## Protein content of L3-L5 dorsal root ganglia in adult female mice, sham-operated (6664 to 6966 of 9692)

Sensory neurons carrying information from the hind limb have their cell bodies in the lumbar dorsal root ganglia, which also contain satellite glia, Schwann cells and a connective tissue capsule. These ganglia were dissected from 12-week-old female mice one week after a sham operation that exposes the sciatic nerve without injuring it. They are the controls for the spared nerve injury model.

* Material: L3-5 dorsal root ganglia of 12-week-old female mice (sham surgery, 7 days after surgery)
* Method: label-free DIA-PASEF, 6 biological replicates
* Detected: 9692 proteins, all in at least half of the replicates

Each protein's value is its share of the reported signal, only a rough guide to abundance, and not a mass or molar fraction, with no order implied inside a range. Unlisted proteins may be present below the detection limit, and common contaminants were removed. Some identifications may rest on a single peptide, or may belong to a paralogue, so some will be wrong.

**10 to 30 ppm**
symbol	name
Aar2	Protein AAR2 homolog
Abcd4	Lysosomal cobalamin transporter ABCD4
Abhd13	Protein ABHD13
Abl2	Tyrosine-protein kinase ABL2
Acap1/Acap2	Arf-GAP with coiled-coil, ANK repeat and PH domain-containing protein 1
Actmap	Actin maturation protease
Adcy9	Adenylate cyclase type 9
Adipor1	Adiponectin receptor protein 1
Als2	Alsin
Ankzf1	tRNA endonuclease ANKZF1
Ap4s1	AP-4 complex subunit sigma-1
Apc2	Adenomatous polyposis coli protein 2
Aph1a	Gamma-secretase subunit APH-1A
Arg2	Arginase-2, mitochondrial
Arih2	E3 ubiquitin-protein ligase ARIH2
Armh4	Armadillo-like helical domain-containing protein 4
Asphd2	Aspartate beta-hydroxylase domain-containing protein 2
Atcay	Caytaxin
Atg12	Ubiquitin-like protein ATG12
B3galnt1	UDP-GalNAc:beta-1,3-N-acetylgalactosaminyltransferase 1
B3galt6	Beta-1,3-galactosyltransferase 6
Bbs1	BBSome complex member BBS1
Bcl9	B-cell CLL/lymphoma 9 protein
Bdnf	Neurotrophic factor BDNF precursor form
Bfar	Bifunctional apoptosis regulator
Blk/Lyn	Tyrosine-protein kinase Blk
Bloc1s2	Biogenesis of lysosome-related organelles complex 1 subunit 2
Bop1	Ribosome biogenesis protein BOP1
Brk1	Protein BRICK1
Btrc/Fbxw11	F-box/WD repeat-containing protein 1A
Bud13	BUD13 homolog
Cacna1a	Voltage-dependent P/Q-type calcium channel subunit alpha-1A
Cacnb4	Voltage-dependent L-type calcium channel subunit beta-4
Calcrl	Calcitonin gene-related peptide type 1 receptor
Carmil2	Capping protein, Arp2/3 and myosin-I linker protein 2
Casc3	Protein CASC3
Ccdc102a	Coiled-coil domain-containing protein 102A
Ccdc167	Coiled-coil domain-containing protein 167
Ccnh	Cyclin-H
Cdc123	Translation initiation factor eIF2 assembly protein
Cdc27	Cell division cycle protein 27 homolog
Cebpz	CCAAT/enhancer-binding protein zeta
Cep135	Centrosomal protein of 135 kDa
Cetn3	Centrin-3
Clk3	Dual specificity protein kinase CLK3
Clstn3	Calsyntenin-3
Cnot8	CCR4-NOT transcription complex subunit 8
Copz2	Coatomer subunit zeta-2
Crybb1	Beta-crystallin B1
Csprs/Sp100	Component of Sp100-rs
Cstf2t	Cleavage stimulation factor subunit 2 tau variant
Cstpp1	Centriolar satellite-associated tubulin polyglutamylase complex regulator 1
Cttnbp2	Cortactin-binding protein 2
Cwc27	Spliceosome-associated protein CWC27 homolog
Cwf19l1	CWF19-like protein 1
Cwf19l2	CWF19-like protein 2
Cyb5r2	NADH-cytochrome b5 reductase 2
D17h6s53e	Uncharacterized protein C6orf47 homolog
Daglb	Diacylglycerol lipase-beta
Dcp1a	mRNA-decapping enzyme 1A
Ddx47	Probable ATP-dependent RNA helicase DDX47
Ddx56	Probable ATP-dependent RNA helicase DDX56
Dhrs3	Short-chain dehydrogenase/reductase 3
Dmac2	Distal membrane-arm assembly complex protein 2
Dnaaf10	Dynein axonemal assembly factor 10
Dnajc17	DnaJ homolog subfamily C member 17
Dnajc19	Mitochondrial import inner membrane translocase subunit TIM14
Dok1	Docking protein 1
Dop1a	Protein DOP1A
Dph5	Diphthine methyl ester synthase
Dph6	Diphthine--ammonia ligase
Dtnb	Dystrobrevin beta
Dusp28	Dual specificity phosphatase 28
Ecd	Protein ecdysoneless homolog
Eef1akmt2	EEF1A lysine methyltransferase 2
Eif2ak3	Eukaryotic translation initiation factor 2-alpha kinase 3
Entpd6	Ectonucleoside triphosphate diphosphohydrolase 6
Ep400	E1A-binding protein p400
Ercc3	General transcription and DNA repair factor IIH helicase/translocase subunit XPB
Fam107b	Protein FAM107B
Fam174a	Membrane protein FAM174A
Fbxo30	F-box only protein 30
Fbxo38	F-box only protein 38
Fcgr1	High affinity immunoglobulin gamma Fc receptor I
Filip1l	Filamin A-interacting protein 1-like
Flrt3	Leucine-rich repeat transmembrane protein FLRT3
Frmd6	FERM domain-containing protein 6
Galnt3	Polypeptide N-acetylgalactosaminyltransferase 3
Galt	Galactose-1-phosphate uridylyltransferase
Gas2l3	GAS2-like protein 3
Ggh	Gamma-glutamyl hydrolase
Ggta1	N-acetyllactosaminide alpha-1,3-galactosyltransferase
Gpat4	Glycerol-3-phosphate acyltransferase 4
Gpr108	Protein GPR108
Gpr180	Integral membrane protein GPR180
Gstm4	Glutathione S-transferase Mu 4
Gtpbp8	GTP-binding protein 8
Hecw2	E3 ubiquitin-protein ligase HECW2
Hfe	Hereditary hemochromatosis protein homolog
Hipk2	Homeodomain-interacting protein kinase 2
Hk2	Hexokinase-2
Hopx	Homeodomain-only protein
Hp	Haptoglobin
Hs6st2	Heparan-sulfate 6-O-sulfotransferase 2
Hspbap1	HSPB1-associated protein 1
Idua	Alpha-L-iduronidase
Ifi204	Interferon-activable protein 204
Ifi205a	Interferon-activable protein 205-A
Ifih1	Interferon-induced helicase C domain-containing protein 1
Ifit2	Interferon-induced protein with tetratricopeptide repeats 2
Ifngr1	Interferon gamma receptor 1
Ift81	Intraflagellar transport protein 81 homolog
Ighmbp2	DNA-binding protein SMUBP-2
Il10rb	Interleukin-10 receptor subunit beta
Ints4	Integrator complex subunit 4
Ipo13	Importin-13
Irf2bp1	Interferon regulatory factor 2-binding protein 1
Kazn	Kazrin
Kctd9	BTB/POZ domain-containing protein KCTD9
Khdrbs2	KH domain-containing, RNA-binding, signal transduction-associated protein 2
Kif19	Kinesin-like protein KIF19
Klhl1	Kelch-like protein 1
Laptm4a	Lysosomal-associated transmembrane protein 4A
Lims2	LIM and senescent cell antigen-like-containing domain protein 2
Lpcat2	Lysophosphatidylcholine acyltransferase 2
Lrrc20	Leucine-rich repeat-containing protein 20
LRWD1	Leucine-rich repeat and WD repeat-containing protein 1
Ly6c1	Lymphocyte antigen 6C1
Lynx1	Ly-6/neurotoxin-like protein 1
Lysmd2	LysM and putative peptidoglycan-binding domain-containing protein 2
Lyst	Lysosomal-trafficking regulator
Map3k7	Mitogen-activated protein kinase kinase kinase 7
Mast4	Microtubule-associated serine/threonine-protein kinase 4
Max	Protein max
Me3	NADP-dependent malic enzyme, mitochondrial
Meak7	MTOR-associated protein MEAK7
Men1	Menin
Mertk	Tyrosine-protein kinase Mer
Mettl1	tRNA (guanine-N(7)-)-methyltransferase
Mettl14	N(6)-adenosine-methyltransferase non-catalytic subunit METTL14
Mettl17	Ribosome assembly protein METTL17, mitochondrial
Mfsd11	UNC93-like protein MFSD11
Mgat5	Alpha-1,6-mannosylglycoprotein 6-beta-N-acetylglucosaminyltransferase A
Mmtag2	Multiple myeloma tumor-associated protein 2 homolog
Morf4l2	Mortality factor 4-like protein 2
Msantd4	Myb/SANT-like DNA-binding domain-containing protein 4
Mtrfr	Mitochondrial translation release factor in rescue
Myd88	Myeloid differentiation primary response protein MyD88
Myo1f	Unconventional myosin-If
Myot	Myotilin
N6amt1	
Naa16	N-alpha-acetyltransferase 16, NatA auxiliary subunit
Nacc2	Nucleus accumbens-associated protein 2
Nadk	NAD kinase
Nat9	Alpha/beta-tubulin-N-acetyltransferase 9
Necab2	N-terminal EF-hand calcium-binding protein 2
Nfatc3	Nuclear factor of activated T-cells, cytoplasmic 3
Nipal3	NIPA-like protein 3
Nkain2	Sodium/potassium-transporting ATPase subunit beta-1-interacting protein 2
Nle1	Notchless protein homolog 1
Nmd3	60S ribosomal export protein NMD3
Noc3l	Nucleolar complex protein 3 homolog
Nostrin	Nostrin
Nrip3	Nuclear receptor-interacting protein 3
Nsun6	tRNA (cytosine(72)-C(5))-methyltransferase NSUN6
Nwd2	NACHT and WD repeat domain-containing protein 2
Oas1a	2'-5'-oligoadenylate synthase 1A
Obsl1	Obscurin-like protein 1
Otulin	Ubiquitin thioesterase otulin
P33monox	Putative monooxygenase p33MONOX
Pank2/Pank3	Pantothenate kinase 2, mitochondrial
Pard6a/Pard6b/Pard6g	Partitioning defective 6 homolog alpha
Parp6	Protein mono-ADP-ribosyltransferase PARP6
Pars2	Probable proline--tRNA ligase, mitochondrial
Paxx	Protein PAXX
Pbx3	Pre-B-cell leukemia transcription factor 3
Pde5a	cGMP-specific 3',5'-cyclic phosphodiesterase
Pdlim3	PDZ and LIM domain protein 3
Pecr	Peroxisomal trans-2-enoyl-CoA reductase
Phaf1	Phagosome assembly factor 1
Pi16	Peptidase inhibitor 16
Pik3ap1	Phosphoinositide 3-kinase adapter protein 1
Pla2g4a	Cytosolic phospholipase A2
Plekhg3	Pleckstrin homology domain-containing family G member 3
Pogz	Pogo transposable element with ZNF domain
Polk	DNA polymerase kappa
Polr3d	DNA-directed RNA polymerase III subunit RPC4
Pomgnt1	Protein O-linked-mannose beta-1,2-N-acetylglucosaminyltransferase 1
Pomt1	Protein O-mannosyl-transferase 1
Ppie	Peptidyl-prolyl cis-trans isomerase E
Ppm1j	Protein phosphatase 1J
Ppp4r4	Serine/threonine-protein phosphatase 4 regulatory subunit 4
Prpf40b	Pre-mRNA-processing factor 40 homolog B
Psmg4	Proteasome assembly chaperone 4
Ptcd1	Pentatricopeptide repeat-containing protein 1, mitochondrial
Ptk2b	Protein-tyrosine kinase 2-beta
Ptpn2	Tyrosine-protein phosphatase non-receptor type 2
Ptrhd1	Putative peptidyl-tRNA hydrolase PTRHD1
Pwp1	Periodic tryptophan protein 1 homolog
Qtrt1	Queuine tRNA-ribosyltransferase catalytic subunit 1
Qtrt2	Queuine tRNA-ribosyltransferase accessory subunit 2
R3hcc1	R3H and coiled-coil domain-containing protein 1
Rab3il1	Guanine nucleotide exchange factor for Rab-3A
Rab3ip	Rab-3A-interacting protein
Rbfox2	RNA binding protein fox-1 homolog 2
Rbm27	RNA-binding protein 27
Rbm42	RNA-binding protein 42
Rcan2	Calcipressin-2
Rnaseh2c	Ribonuclease H2 subunit C
Rnf115	E3 ubiquitin-protein ligase RNF115
Rnf121	E3 ubiquitin ligase Rnf121
Rpp38	Ribonuclease P protein subunit p38
Rragb	Ras-related GTP-binding protein B
Rrm2/Rrm2b	Ribonucleoside-diphosphate reductase subunit M2
Rrp9	U3 small nucleolar RNA-interacting protein 2
Rundc1	RUN domain-containing protein 1
Samd8	Sphingomyelin synthase-related protein 1
Sbno1	Protein strawberry notch homolog 1
Scaf8	SR-related and CTD-associated factor 8
Scarb1	Scavenger receptor class B member 1
Scn8a	Sodium channel protein type 8 subunit alpha
Scoc	Short coiled-coil protein
Senp7	Sentrin-specific protease 7
Sfswap	Splicing factor, suppressor of white-apricot homolog
Sh3bgr	SH3 domain-binding glutamic acid-rich protein
Sin3b	Paired amphipathic helix protein Sin3b
Sipa1l3	Signal-induced proliferation-associated 1-like protein 3
Sirt3	NAD-dependent protein deacetylase sirtuin-3
Slc17a5	Sialin
Slc25a28	Mitoferrin-2
Slc25a40	Mitochondrial glutathione transporter SLC25A40
Slc35b4	Nucleotide sugar transporter SLC35B4
Slc35e2a	Solute carrier family 35 member E2A
Slc36a2	Proton-coupled amino acid transporter 2
Slc38a7	Sodium-coupled neutral amino acid transporter 7
Slc6a20b	Sodium- and chloride-dependent transporter XTRP3B
Slc6a6	Sodium- and chloride-dependent taurine transporter
Smco3	Single-pass membrane and coiled-coil domain-containing protein 3
Smn1	Survival motor neuron protein
Smpd3	Sphingomyelin phosphodiesterase 3
Smtnl2	Smoothelin-like protein 2
Sned1	Sushi, nidogen and EGF-like domain-containing protein 1
Snx29	Sorting nexin-29
Soga1	
Spg11	Spatacsin
Srr	Serine racemase
Ssx2ip	Afadin- and alpha-actinin-binding protein
Stac2	SH3 and cysteine-rich domain-containing protein 2
Steep1	STING ER exit protein
Stk11	Serine/threonine-protein kinase STK11
Stk11ip	Serine/threonine-protein kinase 11-interacting protein
Stk32c	Serine/threonine-protein kinase 32C
Syt5	Synaptotagmin-5
Syt7	Synaptotagmin-7
Taf12	Transcription initiation factor TFIID subunit 12
Tbc1d8b	TBC1 domain family member 8B
Tbp	TATA-box-binding protein
Tdg	G/T mismatch-specific thymine DNA glycosylase
Tle3	Transducin-like enhancer protein 3
Tm6sf1	Transmembrane 6 superfamily member 1
Tmem101	Transmembrane protein 101
Tnks	Poly [ADP-ribose] polymerase tankyrase-1
Tnni1	Troponin I, slow skeletal muscle
Togaram1	TOG array regulator of axonemal microtubules protein 1
Tor3a	Torsin-3A
Tor4a	Torsin-4A
Trim44	Tripartite motif-containing protein 44
Trim67	Tripartite motif-containing protein 67
Trip6	Thyroid receptor-interacting protein 6
Trir	Telomerase RNA component interacting RNase
Trmt2a	tRNA (uracil-5-)-methyltransferase homolog A
Tspo	Translocator protein
Tstd3	Thiosulfate sulfurtransferase/rhodanese-like domain-containing protein 3
Ttll1	Polyglutamylase complex subunit TTLL1
Tubgcp6	Gamma-tubulin complex component 6
Txnip	Thioredoxin-interacting protein
Tyk2	Non-receptor tyrosine-protein kinase TYK2
Ube2l6	Ubiquitin/ISG15-conjugating enzyme E2 L6
Unc119	Protein unc-119 homolog A
Usf2	Upstream stimulatory factor 2
Ust	Uronyl 2-sulfotransferase
Vhl	von Hippel-Lindau disease tumor suppressor
Vit	Vitrin
Vps13b	Intermembrane lipid transfer protein VPS13B
Vps54	Vacuolar protein sorting-associated protein 54
Wac	WW domain-containing adapter protein with coiled-coil
Wdfy4	WD repeat- and FYVE domain-containing protein 4
Wdr4	tRNA (guanine-N(7)-)-methyltransferase non-catalytic subunit WDR4
Wdr74	WD repeat-containing protein 74
Wdsub1	WD repeat, SAM and U-box domain-containing protein 1
Xylt2	Xylosyltransferase 2
Yif1a	Protein YIF1A
Yy1	Transcriptional repressor protein YY1
Zcchc24	Zinc finger CCHC domain-containing protein 24
Zdhhc8	Palmitoyltransferase ZDHHC8
Zfand2b	AN1-type zinc finger protein 2B
Zfhx4	Zinc finger homeobox protein 4
Zfp37	Zinc finger protein 37
Zfyve1	Zinc finger FYVE domain-containing protein 1
Zmym2	Zinc finger MYM-type protein 2
Znf24	Zinc finger protein 24
Znf280d	Zinc finger protein 280D
Zswim6	Zinc finger SWIM domain-containing protein 6